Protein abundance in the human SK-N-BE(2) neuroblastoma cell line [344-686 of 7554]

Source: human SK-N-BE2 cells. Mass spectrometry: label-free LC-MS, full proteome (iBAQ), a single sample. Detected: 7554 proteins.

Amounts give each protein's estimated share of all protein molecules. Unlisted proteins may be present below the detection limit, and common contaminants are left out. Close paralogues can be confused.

Sorbitol dehydrogenase (SORD): 0.057%; Bifunctional glutamate/proline--tRNA ligase (EPRS1): 0.057%; Thioredoxin-dependent peroxide reductase, mitochondrial (PRDX3): 0.057%; Spliceosome RNA helicase DDX39B (DDX39B): 0.057%; Proteasome subunit beta type-4 (PSMB4): 0.057%; CYFIP-related Rac1 interactor B (CYRIB): 0.056%; Purine nucleoside phosphorylase (PNP): 0.056%; ATP-dependent 6-phosphofructokinase, platelet type (PFKP): 0.056%; Adenosine 5'-monophosphoramidase HINT1 (HINT1): 0.056%; Cytochrome c oxidase subunit 6C (COX6C): 0.056%; Transitional endoplasmic reticulum ATPase (VCP): 0.056%; Thioredoxin domain-containing protein 5 (TXNDC5): 0.055%.
Transcription intermediary factor 1-beta (TRIM28): 0.055%; Eukaryotic translation initiation factor 4B (EIF4B): 0.055%; Large ribosomal subunit protein uL16 (RPL10): 0.055%; Sorting nexin-3 (SNX3): 0.055%; Tyrosine--tRNA ligase, cytoplasmic (YARS1): 0.055%; Staphylococcal nuclease domain-containing protein 1 (SND1): 0.055%; Histone H2A type 1-C (H2AC6/H2AC25/H2AC4): 0.055%; Tubulin-folding cofactor B (TBCB): 0.055%; Large ribosomal subunit protein uL22 (RPL17): 0.054%; Pyrroline-5-carboxylate reductase 1, mitochondrial (PYCR1): 0.054%; Ubiquitin-fold modifier 1 (UFM1): 0.054%; ATP synthase peripheral stalk subunit OSCP, mitochondrial (ATP5PO): 0.054%.
Aspartate aminotransferase, cytoplasmic (GOT1): 0.053%; Exportin-2 (CSE1L): 0.053%; Heterogeneous nuclear ribonucleoprotein R (HNRNPR): 0.053%; ATP-dependent 6-phosphofructokinase, muscle type (PFKM): 0.053%; Calmodulin (CALM2): 0.053%; Myristoylated alanine-rich C-kinase substrate (MARCKS): 0.052%; Cyclin-dependent kinase 1 (CDK1): 0.052%; Isoleucine--tRNA ligase, cytoplasmic (IARS1): 0.052%; Cystatin-B (CSTB): 0.052%; Interleukin enhancer-binding factor 3 (ILF3): 0.051%; U2 small nuclear ribonucleoprotein A' (SNRPA1): 0.051%; DNA repair nuclease/redox regulator APEX1 (APEX1): 0.051%.
Mitochondrial import inner membrane translocase subunit Tim9 (TIMM9): 0.051%; Eukaryotic translation initiation factor 3 subunit A (EIF3A): 0.051%; Probable ATP-dependent RNA helicase DDX5 (DDX5): 0.051%; WD repeat-containing protein 1 (WDR1): 0.051%; S-formylglutathione hydrolase (ESD): 0.051%; Ubiquitin-conjugating enzyme E2 D3 (UBE2D3/UBE2D2): 0.05%; Small ribosomal subunit protein eS10 (RPS10): 0.05%; Dihydrolipoyllysine-residue acetyltransferase component of pyruvate dehydrogenase complex, mitochondrial (DLAT): 0.05%; Large ribosomal subunit protein eL15 (RPL15): 0.05%; ATP synthase F(1) complex subunit gamma, mitochondrial (ATP5F1C): 0.05%; Small glutamine-rich tetratricopeptide repeat-containing protein alpha (SGTA): 0.05%; Phosphomevalonate kinase (PMVK): 0.05%.
Jupiter microtubule associated homolog 1 (JPT1): 0.05%; Leucine--tRNA ligase, cytoplasmic (LARS1): 0.05%; Cullin-associated NEDD8-dissociated protein 1 (CAND1): 0.05%; Actin-related protein 2/3 complex subunit 3 (ARPC3): 0.049%; Y-box-binding protein 1 (YBX1): 0.049%; Thymosin beta-10 (TMSB10): 0.049%; Heat shock 70 kDa protein 4 (HSPA4): 0.049%; Peptidyl-prolyl cis-trans isomerase F, mitochondrial (PPIF): 0.049%; Prefoldin subunit 1 (PFDN1): 0.048%; 28 kDa heat- and acid-stable phosphoprotein (PDAP1): 0.048%; Heterogeneous nuclear ribonucleoprotein M (HNRNPM): 0.048%; Proteasome subunit beta type-6 (PSMB6): 0.048%.
Inosine-5'-monophosphate dehydrogenase 2 (IMPDH2): 0.048%; Nuclear autoantigenic sperm protein (NASP): 0.048%; Dihydrolipoyl dehydrogenase, mitochondrial (DLD): 0.048%; Basigin (BSG): 0.048%; 26S proteasome non-ATPase regulatory subunit 4 (PSMD4): 0.048%; Acyl-CoA-binding protein (DBI): 0.047%; Peptidyl-prolyl cis-trans isomerase NIMA-interacting 1 (PIN1): 0.047%; F5H0B0: 0.047%; Peroxiredoxin-4 (PRDX4): 0.047%; 14-3-3 protein eta (YWHAH): 0.047%; Transmembrane protein 33 (TMEM33): 0.047%; Cytochrome b-c1 complex subunit 2, mitochondrial (UQCRC2): 0.047%.
Translation machinery-associated protein 7 (TMA7): 0.047%; General transcription factor II-I (GTF2I): 0.047%; Caprin-1 (CAPRIN1): 0.047%; Calcyclin-binding protein (CACYBP): 0.046%; Proteasome subunit beta type-7 (PSMB7): 0.046%; Fumarate hydratase, mitochondrial (FH): 0.046%; Signal recognition particle 19 kDa protein (SRP19): 0.046%; Small ribosomal subunit protein uS7 (RPS5): 0.046%; Alanine--tRNA ligase, cytoplasmic (AARS1): 0.046%; Ubiquitin conjugating enzyme E2 V1 (UBE2V1): 0.046%; Membrane-associated progesterone receptor component 2 (PGRMC2): 0.046%; Histone H1.10 (H1-10): 0.046%.
Nicotinate-nucleotide pyrophosphorylase [carboxylating] (QPRT): 0.046%; ATP-binding cassette sub-family E member 1 (ABCE1): 0.046%; Eukaryotic translation initiation factor 3 subunit L (EIF3L): 0.045%; Septin-9 (SEPTIN9): 0.045%; Small ribosomal subunit protein uS19 (RPS15): 0.045%; B-cell receptor-associated protein 31 (BCAP31): 0.045%; Endoplasmic reticulum resident protein 29 (ERP29): 0.045%; Synaptic vesicle membrane protein VAT-1 homolog (VAT1): 0.045%; Thiol S-methyltransferase TMT1A (TMT1A): 0.045%; Calreticulin (CALR): 0.045%; 26S proteasome regulatory subunit 7 (PSMC2): 0.045%; F-actin-capping protein subunit alpha-1 (CAPZA1): 0.045%.
Apoptosis inhibitor 5 (API5): 0.045%; Ras-related protein Rab-6A (RAB6A): 0.045%; 3'(2'),5'-bisphosphate nucleotidase 1 (BPNT1): 0.045%; DNA-dependent protein kinase catalytic subunit (PRKDC): 0.044%; Phenylalanine--tRNA ligase beta subunit (FARSB): 0.044%; U2 small nuclear ribonucleoprotein B'' (SNRPB2): 0.044%; UMP-CMP kinase (CMPK1): 0.044%; E3 ubiquitin-protein ligase RBX1 (RBX1): 0.044%; Trifunctional enzyme subunit beta, mitochondrial (HADHB): 0.044%; Serine/threonine-protein phosphatase 2A 65 kDa regulatory subunit A alpha isoform (PPP2R1A): 0.044%; Secretory carrier-associated membrane protein 3 (SCAMP3): 0.044%; U1 small nuclear ribonucleoprotein A (SNRPA): 0.044%.
Gamma-interferon-inducible protein 16 (IFI16): 0.044%; Catalase (CAT): 0.043%; NADH-cytochrome b5 reductase 3 (CYB5R3): 0.043%; Mitochondrial import inner membrane translocase subunit Tim13 (TIMM13): 0.043%; Methionine--tRNA ligase, cytoplasmic (MARS1): 0.043%; Annexin (ANXA6): 0.043%; Cysteine-rich protein 2 (CRIP2): 0.043%; ATP-dependent RNA helicase A (DHX9): 0.043%; Heat shock 70 kDa protein 6 (HSPA6): 0.043%; Protein phosphatase 1G (PPM1G): 0.043%; Mitochondrial fission 1 protein (FIS1): 0.043%; Matrin-3 (MATR3): 0.043%.
ATP synthase F(0) complex subunit e, mitochondrial (ATP5ME): 0.043%; Talin-1 (TLN1): 0.043%; Glutathione reductase, mitochondrial (GSR): 0.043%; Eukaryotic translation initiation factor 2 subunit 1 (EIF2S1): 0.043%; Actin-like protein 6A (ACTL6A): 0.043%; Myosin-9 (MYH9): 0.042%; Succinate--CoA ligase [ADP/GDP-forming] subunit alpha, mitochondrial (SUCLG1): 0.042%; Heat shock 70 kDa protein 1A/1B (HSPA1A): 0.042%; Glutamate dehydrogenase 1, mitochondrial (GLUD1): 0.042%; Aldo-keto reductase family 1 member A1 (AKR1A1): 0.042%; Coronin-1C (CORO1C): 0.042%; Guanine nucleotide-binding protein G(i) subunit alpha-2 (GNAI2): 0.042%.
Glucosamine-6-phosphate deaminase 1 (GNPDA1): 0.042%; Drebrin-like protein (DBNL): 0.042%; Succinate--CoA ligase [ADP-forming] subunit beta, mitochondrial (SUCLA2): 0.041%; Ribose-phosphate pyrophosphokinase 2 (PRPS2): 0.041%; Eukaryotic translation initiation factor 3 subunit C (EIF3C/EIF3CL): 0.041%; Mitotic checkpoint protein BUB3 (BUB3): 0.041%; Trifunctional purine biosynthetic protein adenosine-3 (GART): 0.041%; Probable ATP-dependent RNA helicase DDX17 (DDX17): 0.041%; Eukaryotic initiation factor 4A-III (EIF4A3): 0.041%; 26S proteasome regulatory subunit 10B (PSMC6): 0.041%; Pre-mRNA-processing factor 19 (PRPF19): 0.04%; Eukaryotic peptide chain release factor GTP-binding subunit ERF3A (GSPT1): 0.04%.
Small ribosomal subunit protein eS24 (RPS24): 0.04%; Ubiquitin-conjugating enzyme E2 variant 2 (UBE2V2): 0.04%; NADH dehydrogenase [ubiquinone] 1 alpha subcomplex subunit 2 (NDUFA2): 0.04%; Nuclear ubiquitous casein and cyclin-dependent kinase substrate 1 (NUCKS1): 0.04%; Eukaryotic translation initiation factor 3 subunit E (EIF3E): 0.04%; FACT complex subunit SPT16 (SUPT16H): 0.04%; Sodium/potassium-transporting ATPase subunit alpha-1 (ATP1A1): 0.039%; Methylosome subunit pICln (CLNS1A): 0.039%; Isocitrate dehydrogenase [NADP] cytoplasmic (IDH1): 0.039%; Filamin-A (FLNA): 0.039%; Myotrophin (MTPN): 0.039%; Sideroflexin-1 (SFXN1): 0.039%.
Hypoxia up-regulated protein 1 (HYOU1): 0.039%; Retinol-binding protein 1 (RBP1): 0.039%; CD166 antigen (ALCAM): 0.039%; ATP-dependent RNA helicase DHX15 (DHX15): 0.039%; Glutathione S-transferase omega-1 (GSTO1): 0.039%; TAR DNA-binding protein 43 (TARDBP): 0.039%; Dihydropteridine reductase (QDPR): 0.039%; Small ubiquitin-related modifier 1 (SUMO1): 0.038%; Protein CutA (CUTA): 0.038%; Eukaryotic translation initiation factor 1A, X-chromosomal (EIF1AX): 0.038%; Cytochrome c oxidase subunit 5A, mitochondrial (COX5A): 0.038%; CD63 antigen (CD63): 0.038%.
Alcohol dehydrogenase class-3 (ADH5): 0.038%; Actin-related protein 3 (ACTR3): 0.038%; Eukaryotic translation initiation factor 3 subunit I (EIF3I): 0.038%; Small nuclear ribonucleoprotein-associated proteins B and B' (SNRPB/SNRPN): 0.038%; Diablo IAP-binding mitochondrial protein (DIABLO): 0.038%; Lamina-associated polypeptide 2, isoform alpha (TMPO): 0.038%; Signal recognition particle receptor subunit beta (SRPRB): 0.038%; Splicing factor U2AF 35 kDa subunit (U2AF1/U2AF1L4): 0.037%; Ras-related protein Rab-2A (RAB2A): 0.037%; Threonine--tRNA ligase 1, cytoplasmic (TARS1): 0.037%; PDZ and LIM domain protein 1 (PDLIM1): 0.037%; Voltage-gated monoatomic cation channel TMEM109 (TMEM109): 0.037%.
Coatomer subunit alpha (COPA): 0.037%; Leukocyte surface antigen CD47 (CD47): 0.037%; 6-phosphogluconate dehydrogenase, decarboxylating (PGD): 0.037%; V-type proton ATPase subunit B, brain isoform (ATP6V1B2): 0.037%; Enoyl-CoA delta isomerase 1, mitochondrial (ECI1): 0.037%; ELAV-like protein 1 (ELAVL1): 0.037%; Arginine--tRNA ligase, cytoplasmic (RARS1): 0.037%; Sigma non-opioid intracellular receptor 1 (SIGMAR1): 0.037%; Insulin-like growth factor 2 mRNA-binding protein 1 (IGF2BP1): 0.037%; Calponin-3 (CNN3): 0.036%; Sorcin (SRI): 0.036%; Elongin-B (ELOB): 0.036%.
Membrane-associated progesterone receptor component 1 (PGRMC1): 0.036%; Histone H2B type 2-E (H2BC21/H2BC11): 0.036%; COX assembly mitochondrial protein homolog (CMC1): 0.036%; Protein DEK (DEK): 0.036%; Succinate dehydrogenase [ubiquinone] flavoprotein subunit, mitochondrial (SDHA): 0.036%; Alpha-centractin (ACTR1A): 0.036%; V-type proton ATPase catalytic subunit A (ATP6V1A): 0.036%; Ras-related protein Ral-A (RALA): 0.036%; Exportin-1 (XPO1): 0.036%; Phosphatidylinositol transfer protein beta isoform (PITPNB): 0.036%; Transformer-2 protein homolog beta (TRA2B): 0.036%; Puromycin-sensitive aminopeptidase (NPEPPS): 0.036%.
CTP synthase 1 (CTPS1): 0.035%; NHP2-like protein 1 (SNU13): 0.035%; RNA-binding motif protein, X chromosome (RBMX): 0.035%; Four and a half LIM domains protein 1 (FHL1): 0.035%; Coatomer subunit beta' (COPB2): 0.035%; Serine/arginine-rich splicing factor 1 (SRSF1): 0.035%; Protein transport protein Sec61 subunit beta (SEC61B): 0.035%; NEDD8-conjugating enzyme Ubc12 (UBE2M): 0.034%; Delta-1-pyrroline-5-carboxylate synthase (ALDH18A1): 0.034%; Cathepsin B (CTSB): 0.034%; Adenylate kinase isoenzyme 1 (AK1): 0.034%; NudC domain-containing protein 2 (NUDCD2): 0.034%.
Myeloid-derived growth factor (MYDGF): 0.034%; Cellular retinoic acid-binding protein 2 (CRABP2): 0.034%; Ras-related protein Rab-14 (RAB14): 0.034%; Small ribosomal subunit protein uS14 (RPS29): 0.034%; Cell division control protein 42 homolog (CDC42): 0.034%; Large ribosomal subunit protein eL42 (RPL36A): 0.034%; Splicing factor 1 (SF1): 0.034%; ATP-dependent RNA helicase DDX1 (DDX1): 0.034%; Casein kinase II subunit beta (CSNK2B): 0.034%; Septin-6 (SEPTIN6): 0.034%; Creatine kinase U-type, mitochondrial (CKMT1A): 0.034%; Aldehyde dehydrogenase, mitochondrial (ALDH2): 0.034%.
Dopamine beta-hydroxylase (DBH): 0.033%; Dynactin subunit 2 (DCTN2): 0.033%; Acyl-protein thioesterase 1 (LYPLA1): 0.033%; Ras-related protein Rab-5A (RAB5A): 0.033%; Protein YIPF5 (YIPF5): 0.033%; SUMO-activating enzyme subunit 1 (SAE1): 0.033%; DNA replication licensing factor MCM3 (MCM3): 0.033%; Transcription factor BTF3 (BTF3): 0.033%; Eukaryotic translation initiation factor 3 subunit B (EIF3B): 0.033%; Heterogeneous nuclear ribonucleoprotein A0 (HNRNPA0): 0.033%; Proteasome activator complex subunit 3 (PSME3): 0.033%; DNA damage-binding protein 1 (DDB1): 0.033%.
Protein dpy-30 homolog (DPY30): 0.033%; GTP-binding protein Rheb (RHEB): 0.032%; Glucose-6-phosphate 1-dehydrogenase (G6PD): 0.032%; Microtubule-associated protein 1B (MAP1B): 0.032%; S-adenosylmethionine synthase isoform type-2 (MAT2A): 0.032%; NAD(P) transhydrogenase, mitochondrial (NNT): 0.032%; Cytochrome b5 type B (CYB5B): 0.032%; Tropomyosin alpha-4 chain (TPM4): 0.032%; Multifunctional methyltransferase subunit TRM112-like protein (TRMT112): 0.032%; SUMO-activating enzyme subunit 2 (UBA2): 0.032%; Parkinson disease protein 7 (PARK7): 0.032%; Reticulocalbin-1 (RCN1): 0.032%.
Serine/arginine-rich splicing factor 7 (SRSF7): 0.032%; Signal recognition particle subunit SRP72 (SRP72): 0.032%; Cytoskeleton-associated protein 4 (CKAP4): 0.032%; Small nuclear ribonucleoprotein Sm D1 (SNRPD1): 0.032%; Cytochrome c oxidase subunit 6B1 (COX6B1): 0.031%; Contactin-1 (CNTN1): 0.031%; Aminoacyl tRNA synthase complex-interacting multifunctional protein 1 (AIMP1): 0.031%; Coatomer subunit delta (ARCN1): 0.031%; 26S proteasome non-ATPase regulatory subunit 11 (PSMD11): 0.031%; ATP synthase peripheral stalk subunit b, mitochondrial (ATP5PB): 0.031%; Cytochrome c oxidase subunit 2 (MT-CO2): 0.031%; V-type proton ATPase subunit E 1 (ATP6V1E1): 0.031%.
26S proteasome regulatory subunit 4 (PSMC1): 0.031%; Tumor protein D54 (TPD52L2): 0.031%; MRPL12: 0.031%; Profilin-2 (PFN2): 0.031%; Alpha-actinin-4 (ACTN4): 0.031%; Thy-1 membrane glycoprotein (THY1): 0.031%; Ras GTPase-activating protein-binding protein 1 (G3BP1): 0.031%; Eukaryotic translation initiation factor 2 subunit 2 (EIF2S2): 0.031%; 26S proteasome non-ATPase regulatory subunit 2 (PSMD2): 0.031%; Ubiquitin-conjugating enzyme E2 K (UBE2K): 0.031%; BH3-interacting domain death agonist (BID): 0.031%; 26S proteasome regulatory subunit 6B (PSMC4): 0.031%.
Transmembrane protein 205 (TMEM205): 0.031%; Mesencephalic astrocyte-derived neurotrophic factor (MANF): 0.031%; Protein jagunal homolog 1 (JAGN1): 0.03%; Ubiquitin-associated protein 2-like (UBAP2L): 0.03%; Eukaryotic translation initiation factor 2A (EIF2A): 0.03%; 7-dehydrocholesterol reductase (DHCR7): 0.03%; PRA1 family protein 3 (ARL6IP5): 0.03%; PEST proteolytic signal-containing nuclear protein (PCNP): 0.03%; Transmembrane emp24 domain-containing protein 10 (TMED10): 0.03%; Lon protease homolog, mitochondrial (LONP1): 0.03%; ERO1-like protein alpha (ERO1A): 0.03%; Ubiquitin-like protein 5 (UBL5): 0.03%.
Heterogeneous nuclear ribonucleoprotein F (HNRNPF): 0.03%; ATP-dependent RNA helicase DDX3X (DDX3X): 0.03%; 3-mercaptopyruvate sulfurtransferase (MPST): 0.03%; Unconventional myosin-Ib (MYO1B): 0.03%; Complexin-2 (CPLX2): 0.03%; Sorting nexin-2 (SNX2): 0.03%; Small ribosomal subunit protein eS28 (RPS28): 0.03%; Alpha-internexin (INA): 0.03%; Receptor expression-enhancing protein 5 (REEP5): 0.029%; Glutaminase kidney isoform, mitochondrial (GLS): 0.029%; Ras-related protein Rap-1b (RAP1B): 0.029%; 2,4-dienoyl-CoA reductase [(3E)-enoyl-CoA-producing], mitochondrial (DECR1): 0.029%.
Glyoxalase domain-containing protein 4 (GLOD4): 0.029%; Ribosomal L1 domain-containing protein 1 (RSL1D1): 0.029%; NADH dehydrogenase [ubiquinone] 1 beta subcomplex subunit 10 (NDUFB10): 0.029%; Annexin A5 (ANXA5): 0.029%; Neural cell adhesion molecule 1 (NCAM1): 0.029%; Splicing factor 3B subunit 3 (SF3B3): 0.029%; RNA-binding protein 14 (RBM14): 0.029%; Glutamine amidotransferase-like class 1 domain-containing protein 3, mitochondrial (GATD3): 0.029%; Protein delta homolog 1 (DLK1): 0.029%; Prefoldin subunit 3 (VBP1): 0.029%; Eukaryotic translation initiation factor 4E (EIF4E): 0.029%; Copine-1 (CPNE1): 0.029%.
Cleavage and polyadenylation specificity factor subunit 7 (CPSF7): 0.029%; N-alpha-acetyltransferase 50 (NAA50): 0.029%; NADH dehydrogenase [ubiquinone] 1 beta subcomplex subunit 4 (NDUFB4): 0.029%; Flap endonuclease 1 (FEN1): 0.028%; RNA-binding protein FXR1 (FXR1): 0.028%; Non-selective voltage-gated ion channel VDAC3 (VDAC3): 0.028%; Cytoplasmic dynein 1 heavy chain 1 (DYNC1H1): 0.028%; 26S proteasome non-ATPase regulatory subunit 7 (PSMD7): 0.028%; Protein NipSnap homolog 1 (NIPSNAP1): 0.028%; Protein CDV3 homolog (CDV3): 0.028%; Mannose-P-dolichol utilization defect 1 protein (MPDU1): 0.028%; Polyadenylate-binding protein 4 (PABPC4): 0.028%.
Serine--tRNA ligase, cytoplasmic (SARS1): 0.028%; DnaJ homolog subfamily A member 2 (DNAJA2): 0.028%; Eukaryotic translation initiation factor 6 (EIF6): 0.028%; Ubiquilin-1 (UBQLN1): 0.028%; Thioredoxin-related transmembrane protein 1 (TMX1): 0.028%; ATPase GET3 (GET3): 0.028%; Probable ATP-dependent RNA helicase DDX6 (DDX6): 0.028%; Apoptosis-inducing factor 1, mitochondrial (AIFM1): 0.028%; Inosine triphosphate pyrophosphatase (ITPA): 0.028%; Dihydrolipoyllysine-residue succinyltransferase component of 2-oxoglutarate dehydrogenase complex, mitochondrial (DLST): 0.028%; Anamorsin (CIAPIN1): 0.028%; Cathepsin D (CTSD): 0.028%.
THO complex subunit 4 (ALYREF): 0.028%; AP-2 complex subunit beta (AP2B1): 0.028%; Guanine nucleotide-binding protein G(I)/G(S)/G(O) subunit gamma-5 (GNG5): 0.028%; Spectrin beta chain, non-erythrocytic 1 (SPTBN1): 0.028%; Sarcoplasmic/endoplasmic reticulum calcium ATPase 2 (ATP2A2): 0.027%; MICOS complex subunit MIC19 (CHCHD3): 0.027%; Creatine kinase B-type (CKB): 0.027%.